Cytoplasmic 60S subunit biogenesis factor ZNF622 (Znf622), Rattus norvegicus

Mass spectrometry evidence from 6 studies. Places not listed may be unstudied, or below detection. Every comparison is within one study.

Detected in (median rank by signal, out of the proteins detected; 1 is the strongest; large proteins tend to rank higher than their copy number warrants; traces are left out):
INS-1 cells; rank 1800 of 5000 (1 study)
INS-1 832/13 cells; rank 1800 of 3200 (1 study)
heart primordium; rank 3100 of 7200 (1 study)
NR8383 cells; rank 3100 of 6000 (1 study)
cultured neuronal cells; rank 3900 of 6300 (1 study)
primitive heart tube; rank 4700 of 7100 (1 study)

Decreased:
angiotumoroid (tumor cells plus microvascular fragments) vs tumor cell spheroid [angiotumoroids of primary rat breast tumor cells co-cultured with adipose-derived microvascular fragments in low-attachment culture vs spheroids of primary rat breast tumor cells grown in low-attachment culture]: 1.6-fold (n=4)